## Harpin binding protein 1 (HrBP1) in Zea mays

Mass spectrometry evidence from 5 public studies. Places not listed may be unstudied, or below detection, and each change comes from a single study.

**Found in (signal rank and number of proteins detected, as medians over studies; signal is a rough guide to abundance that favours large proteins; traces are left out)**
• leaf — #98 of 1500 (2 studies, 60 to 140)
• leaf (Zea mays with Bipolaris maydis) — #120 of 680 (1 study)
• root — #740 of 5200 (1 study)

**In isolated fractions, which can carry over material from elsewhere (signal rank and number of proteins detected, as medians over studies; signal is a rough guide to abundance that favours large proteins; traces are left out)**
• leaf, depleted of abundant proteins — #180 of 2100 (1 study)